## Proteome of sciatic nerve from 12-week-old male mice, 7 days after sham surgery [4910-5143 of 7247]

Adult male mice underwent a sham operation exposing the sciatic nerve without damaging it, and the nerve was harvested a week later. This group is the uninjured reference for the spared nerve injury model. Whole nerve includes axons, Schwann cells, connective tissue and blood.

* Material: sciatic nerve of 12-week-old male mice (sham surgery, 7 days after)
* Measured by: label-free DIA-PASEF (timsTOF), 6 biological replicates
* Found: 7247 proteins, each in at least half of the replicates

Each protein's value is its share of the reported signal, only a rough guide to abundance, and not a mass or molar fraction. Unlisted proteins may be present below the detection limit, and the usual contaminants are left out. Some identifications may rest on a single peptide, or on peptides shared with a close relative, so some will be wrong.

rank,gene_name,protein_name,abundance (ppm)
4910,Ptdss2,Phosphatidylserine synthase 2,13
4911,Kyat1,Kynurenine--oxoglutarate transaminase 1,13
4912,Cox20,"Cytochrome c oxidase assembly protein COX20, mitochondrial",13
4913,Mark3,MAP/microtubule affinity-regulating kinase 3,13
4914,Fyco1,FYVE and coiled-coil domain-containing protein 1,13
4915,Tmem63b,Mechanosensitive cation channel TMEM63B,13
4916,Tmem168,Transmembrane protein 168,13
4917,Tmem260,Protein O-mannosyl-transferase TMEM260,13
4918,Vamp4,Vesicle-associated membrane protein 4,13
4919,Gatad2a,Transcriptional repressor p66 alpha,13
4920,Crym,Ketimine reductase mu-crystallin,13
4921,Tp53bp1,TP53-binding protein 1,13
4922,Tbrg4,FAST kinase domain-containing protein 4,13
4923,Rbfox1/Rbfox2,RNA binding protein fox-1 homolog 1,13
4924,Sema6d,Semaphorin-6D,13
4925,Ubqln4,Ubiquilin-4,13
4926,Rtf1,RNA polymerase-associated protein RTF1 homolog,13
4927,Epg5,Ectopic P granules protein 5 homolog,13
4928,Rrm1,Ribonucleoside-diphosphate reductase large subunit,13
4929,Sra1,Steroid receptor RNA activator 1,13
4930,Dop1b,Protein DOP1B,13
4931,Arid1a/Arid1b,AT-rich interactive domain-containing protein 1A,13
4932,Cutc,Copper homeostasis protein cutC homolog,13
4933,Vrk2,Serine/threonine-protein kinase VRK2,13
4934,Prkce,Protein kinase C epsilon type,13
4935,Sars2,"Serine--tRNA ligase, mitochondrial",13
4936,Zyg11b,Protein zyg-11 homolog B,13
4937,Pld1,Phospholipase D1,13
4938,Mettl9,Protein-L-histidine N-pros-methyltransferase,13
4939,Chpt1,Cholinephosphotransferase 1,13
4940,Ccdc134,Coiled-coil domain-containing protein 134,13
4941,Commd6,COMM domain-containing protein 6,13
4942,Gtf2f2,General transcription factor IIF subunit 2,13
4943,Srxn1,Sulfiredoxin-1,13
4944,Emc10,ER membrane protein complex subunit 10,13
4945,Epha2,Ephrin type-A receptor 2,13
4946,Upp1,Uridine phosphorylase 1,13
4947,Nhlrc3,NHL repeat-containing protein 3,13
4948,Fxyd7,FXYD domain-containing ion transport regulator 7,13
4949,Tapbpl,Tapasin-related protein,13
4950,Cmc1,COX assembly mitochondrial protein homolog,13
4951,Sash3,SAM and SH3 domain-containing protein 3,13
4952,Fry,Protein furry homolog,13
4953,Mrpl58,Large ribosomal subunit protein mL62,13
4954,Tbc1d23,TBC1 domain family member 23,13
4955,Man1a2,"Mannosyl-oligosaccharide 1,2-alpha-mannosidase IB",13
4956,Cdk1,Cyclin-dependent kinase 1,13
4957,Mtres1,Mitochondrial transcription rescue factor 1,13
4958,Wdr45b,WD repeat domain phosphoinositide-interacting protein 3,13
4959,Timp3,Metalloproteinase inhibitor 3,13
4960,Nelfe,Negative elongation factor E,13
4961,Arhgef25,Rho guanine nucleotide exchange factor 25,13
4962,P3h4,Endoplasmic reticulum protein SC65,13
4963,Fgf13,Fibroblast growth factor 13,13
4964,Ube2g1,Ubiquitin-conjugating enzyme E2 G1,13
4965,Plin2,Perilipin-2,13
4966,Lpxn,Leupaxin,13
4967,Bcar1,Breast cancer anti-estrogen resistance protein 1,13
4968,Hhatl,Protein-cysteine N-palmitoyltransferase HHAT-like protein,13
4969,Eif4enif1,Eukaryotic translation initiation factor 4E transporter,13
4970,Akap9,A-kinase anchor protein 9,13
4971,Sipa1l1,Signal-induced proliferation-associated 1-like protein 1,13
4972,Smg8,Nonsense-mediated mRNA decay factor SMG8,13
4973,Mettl13,eEF1A lysine and N-terminal methyltransferase,13
4974,Myo7a,Unconventional myosin-VIIa,13
4975,Efnb3,Ephrin-B3,13
4976,Akt1s1,Proline-rich AKT1 substrate 1,13
4977,Haghl,Hydroxyacylglutathione hydrolase-like protein,13
4978,Slc7a6,Y+L amino acid transporter 2,13
4979,Nipa1,Magnesium transporter NIPA1,13
4980,Aaas,Aladin,13
4981,Dna2/Upf1,DNA replication ATP-dependent helicase/nuclease DNA2,13
4982,Mgat1,"Alpha-1,3-mannosyl-glycoprotein 2-beta-N-acetylglucosaminyltransferase",13
4983,Elp5,Elongator complex protein 5,13
4984,Irak3,Interleukin-1 receptor-associated kinase 3,13
4985,Atp6ap1,V-type proton ATPase subunit S1,13
4986,Tbck,TBC domain-containing protein kinase-like protein,13
4987,Isca1,"Iron-sulfur cluster assembly 1 homolog, mitochondrial",13
4988,Ppp4r3a,Serine/threonine-protein phosphatase 4 regulatory subunit 3A,13
4989,Arfrp1,ADP-ribosylation factor-related protein 1,13
4990,Fut11,GDP-fucose protein O-fucosyltransferase 4,13
4991,Zdhhc17,Palmitoyltransferase ZDHHC17,13
4992,Radil,Ras-associating and dilute domain-containing protein,13
4993,Arhgap12,Rho GTPase-activating protein 12,13
4994,Bcas2,Pre-mRNA-splicing factor SPF27,13
4995,Chadl,Chondroadherin-like protein,13
4996,Cpne5/Cpne8/Cpne9,Copine-5,13
4997,Rrp9,U3 small nucleolar RNA-interacting protein 2,13
4998,Grk6,G protein-coupled receptor kinase 6,13
4999,Eva1b,Protein eva-1 homolog B,13
5000,Plekha2,Pleckstrin homology domain-containing family A member 2,13
5001,Hcn4,Potassium/sodium hyperpolarization-activated cyclic nucleotide-gated channel 4,13
5002,Wdr70,WD repeat-containing protein 70,13
5003,Man1b1,"Endoplasmic reticulum mannosyl-oligosaccharide 1,2-alpha-mannosidase",13
5004,Exosc1,Exosome complex component CSL4,13
5005,Vps41,Vacuolar protein sorting-associated protein 41 homolog,13
5006,Cars2,"Probable cysteine--tRNA ligase, mitochondrial",13
5007,Adnp,Activity-dependent neuroprotector homeobox protein,13
5008,Loxl3,Lysyl oxidase homolog 3,13
5009,Edil3,EGF-like repeat and discoidin I-like domain-containing protein 3,13
5010,Nkiras2,NF-kappa-B inhibitor-interacting Ras-like protein 2,13
5011,Sugp1,SURP and G-patch domain-containing protein 1,13
5012,Ctr9,RNA polymerase-associated protein CTR9 homolog,13
5013,Gga2,ADP-ribosylation factor-binding protein GGA2,13
5014,Cox15,Heme A synthase COX15,13
5015,Cdip1,Cell death-inducing p53-target protein 1,13
5016,Rgs6/Rgs7,Regulator of G-protein signaling 6,13
5017,Mad2l1bp,MAD2L1-binding protein,13
5018,Eif4ebp1,Eukaryotic translation initiation factor 4E-binding protein 1,13
5019,Lrrc25,Leucine-rich repeat-containing protein 25,13
5020,Lyar,Cell growth-regulating nucleolar protein,13
5021,Cdk11b,Cyclin-dependent kinase 11B,13
5022,Apbb1,Amyloid beta precursor protein binding family B member 1,13
5023,Borcs6,BLOC-1-related complex subunit 6,13
5024,Cnnm3,Metal transporter CNNM3,13
5025,Ppp1r1c,Protein phosphatase 1 regulatory subunit 1C,13
5026,Abca8a,ABC-type organic anion transporter ABCA8A,13
5027,Ptprd/Ptprf/Ptprs,Receptor-type tyrosine-protein phosphatase delta,13
5028,Meak7,MTOR-associated protein MEAK7,13
5029,Fdx2,"Ferredoxin-2, mitochondrial",13
5030,Fads3,Fatty acid desaturase 3,13
5031,Hdac3,Histone deacetylase 3,13
5032,Smc4,Structural maintenance of chromosomes protein 4,13
5033,Cdk14,Cyclin-dependent kinase 14,13
5034,Sco1,"Protein SCO1 homolog, mitochondrial",13
5035,Xab2,Pre-mRNA-splicing factor SYF1,13
5036,Cep170b,Centrosomal protein of 170 kDa protein B,13
5037,Rab7b,Ras-related protein Rab-7b,13
5038,Selenom,Selenoprotein M,12
5039,Arl5a,ADP-ribosylation factor-like protein 5A,12
5040,Os9,Protein OS-9,12
5041,Elac2,Zinc phosphodiesterase ELAC protein 2,12
5042,Rfc2,Replication factor C subunit 2,12
5043,Cplx2,Complexin-2,12
5044,Gdpgp1,GDP-D-glucose phosphorylase 1,12
5045,Dennd1a,DENN domain-containing protein 1A,12
5046,Pak4,Serine/threonine-protein kinase PAK 4,12
5047,Vkorc1,Vitamin K epoxide reductase complex subunit 1,12
5048,Rbm10,,12
5049,Snx30,Sorting nexin-30,12
5050,Tm7sf2,Delta(14)-sterol reductase TM7SF2,12
5051,Gsdme,Gasdermin-E,12
5052,Srpk2,SRSF protein kinase 2,12
5053,Gucy1a1,Guanylate cyclase soluble subunit alpha-1,12
5054,Ralgapa1,Ral GTPase-activating protein subunit alpha-1,12
5055,Zbtb20,Zinc finger and BTB domain-containing protein 20,12
5056,Zfand2b,AN1-type zinc finger protein 2B,12
5057,Rnf40,E3 ubiquitin-protein ligase BRE1B,12
5058,Mrpl46,Large ribosomal subunit protein mL46,12
5059,Timm17b,Mitochondrial import inner membrane translocase subunit Tim17-B,12
5060,Rad50,DNA repair protein RAD50,12
5061,Mrpl14,Large ribosomal subunit protein uL14m,12
5062,Pitpnm1,Membrane-associated phosphatidylinositol transfer protein 1,12
5063,Elmod2,ELMO domain-containing protein 2,12
5064,Mrps15,Small ribosomal subunit protein uS15m,12
5065,Galnt17,Polypeptide N-acetylgalactosaminyltransferase 17,12
5066,Grsf1,G-rich sequence factor 1,12
5067,Obsl1,Obscurin-like protein 1,12
5068,Trappc13,Trafficking protein particle complex subunit 13,12
5069,Ache,Acetylcholinesterase,12
5070,Lyrm4,LYR motif-containing protein 4,12
5071,Vps37c,Vacuolar protein sorting-associated protein 37C,12
5072,Katnb1,Katanin p80 WD40 repeat-containing subunit B1,12
5073,Gstm6,Glutathione S-transferase Mu 6,12
5074,Tmem41b,Transmembrane protein 41B,12
5075,Psd3,PH and SEC7 domain-containing protein 3,12
5076,Mff,Mitochondrial fission factor,12
5077,Mrto4,mRNA turnover protein 4 homolog,12
5078,Fxyd6,FXYD domain-containing ion transport regulator 6,12
5079,Cdk9,Cyclin-dependent kinase 9,12
5080,Vash1,Tubulinyl-Tyr carboxypeptidase 1,12
5081,Kazn,Kazrin,12
5082,Plcl1,Inactive phospholipase C-like protein 1,12
5083,Szrd1,SUZ RNA-binding domain-containing,12
5084,Strada,STE20-related kinase adapter protein alpha,12
5085,Smpd3,Sphingomyelin phosphodiesterase 3,12
5086,Mpv17,Mitochondrial inner membrane protein Mpv17,12
5087,Cyp2d10/Cyp2d11/Cyp2d26,Cytochrome P450 2D10,12
5088,Dhrs11,Dehydrogenase/reductase SDR family member 11,12
5089,Get1,Guided entry of tail-anchored proteins factor 1,12
5090,Bccip,BRCA2 and CDKN1A-interacting protein,12
5091,Ubl7,Ubiquitin-like protein 7,12
5092,Supv3l1,"ATP-dependent RNA helicase SUPV3L1, mitochondrial",12
5093,Mtmr3,"Phosphatidylinositol-3,5-bisphosphate 3-phosphatase MTMR3",12
5094,Pes1,Pescadillo homolog,12
5095,Prss23,Serine protease 23,12
5096,Ndufaf4,NADH dehydrogenase [ubiquinone] 1 alpha subcomplex assembly factor 4,12
5097,Cd302,CD302 antigen,12
5098,Ascc2,Activating signal cointegrator 1 complex subunit 2,12
5099,Ipo11,Importin-11,12
5100,Hcn1/Hcn2/Hcn4,Potassium/sodium hyperpolarization-activated cyclic nucleotide-gated channel 1,12
5101,Msrb2,"Methionine-R-sulfoxide reductase B2, mitochondrial",12
5102,Bloc1s1,Biogenesis of lysosome-related organelles complex 1 subunit 1,12
5103,Tmem123,Porimin,12
5104,Ube3b,Ubiquitin-protein ligase E3B,12
5105,Bckdk,Branched-chain alpha-ketoacid dehydrogenase kinase,12
5106,Cdc123,Translation initiation factor eIF2 assembly protein,12
5107,Eef2k,Eukaryotic elongation factor 2 kinase,12
5108,Apaf1,Apoptotic protease-activating factor 1,12
5109,Fbxo4,F-box only protein 4,12
5110,Ntan1,Protein N-terminal asparagine amidohydrolase,12
5111,Exosc4,Exosome complex component RRP41,12
5112,B4gat1,"Beta-1,4-glucuronyltransferase 1",12
5113,Cyp4b1,Cytochrome P450 4B1,12
5114,Ephb4,Ephrin type-B receptor 4,12
5115,Nipbl,Nipped-B-like protein,12
5116,Mnda,,12
5117,Rabgap1l,Rab GTPase-activating protein 1-like,12
5118,Nkain2,Sodium/potassium-transporting ATPase subunit beta-1-interacting protein 2,12
5119,Cog1,Conserved oligomeric Golgi complex subunit 1,12
5120,Cpxm1,Probable carboxypeptidase X1,12
5121,Nup188,Nucleoporin NUP188,12
5122,Mrpl1,Large ribosomal subunit protein uL1m,12
5123,Tmem254,Transmembrane protein 254,12
5124,Dph2,2-(3-amino-3-carboxypropyl)histidine synthase subunit 2,12
5125,Crybg3,Beta/gamma crystallin domain-containing protein 3,12
5126,Ces1e/Ces1f,Carboxylesterase 1E,12
5127,Heg1,Protein HEG homolog 1,12
5128,Otud4,OTU domain-containing protein 4,12
5129,Bok,Bcl-2-related ovarian killer protein,12
5130,Wasf1,Actin-binding protein WASF1,12
5131,Pcbp3,Poly(rC)-binding protein 3,12
5132,Eogt,EGF domain-specific O-linked N-acetylglucosamine transferase,12
5133,Lpgat1,Acyl-CoA:lysophosphatidylglycerol acyltransferase 1,12
5134,Xrcc6,X-ray repair cross-complementing protein 6,12
5135,Galt,Galactose-1-phosphate uridylyltransferase,12
5136,Dbndd2,Dysbindin domain-containing protein 2,12
5137,Pwp1,Periodic tryptophan protein 1 homolog,12
5138,Cdc42ep2,Cdc42 effector protein 2,12
5139,Usp19,Ubiquitin carboxyl-terminal hydrolase 19,12
5140,Nup58,Nucleoporin p58/p45,12
5141,Cstf2,Cleavage stimulation factor subunit 2,12
5142,Pecr,Peroxisomal trans-2-enoyl-CoA reductase,12
5143,Itga3,Integrin alpha-3,12